== RHTO_03609 – Sterol carrier protein 2, Rhodotorula toruloides [M7XJN4] ==

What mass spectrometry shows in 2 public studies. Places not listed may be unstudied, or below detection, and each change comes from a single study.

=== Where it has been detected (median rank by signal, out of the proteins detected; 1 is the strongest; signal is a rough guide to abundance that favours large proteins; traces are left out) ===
  cultured cells | rank 800 of 3100 (1 study)

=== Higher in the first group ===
  Rhodotorula toruloides CBS 14 cells grown in batch bioreactor cultures under nitrogen limitation | xylose vs glucose as sole carbon source | quantified only in xylose (n=3)

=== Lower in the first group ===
  Rhodotorula toruloides cells grown on xylose in batch bioreactors | adapted strain with 20 mmol/L H2O2 (171 h) vs parental strain without H2O2 (168 h), both in late stationary phase | 1.9x (n=3)